ACSL3 (Acyl-CoA synthetase long chain family member 3) in Macaca fascicularis

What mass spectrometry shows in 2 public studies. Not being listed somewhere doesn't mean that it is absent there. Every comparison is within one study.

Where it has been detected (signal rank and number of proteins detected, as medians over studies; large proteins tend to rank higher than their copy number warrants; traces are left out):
  cerebral cortex: #1500 of 5300 (1 study)
  spinal cord: #1700 of 5200 (1 study)

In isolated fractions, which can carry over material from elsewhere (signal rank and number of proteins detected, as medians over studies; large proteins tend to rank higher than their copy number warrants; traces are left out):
  cerebral cortex, synaptosomes: #1800 of 7900 (1 study)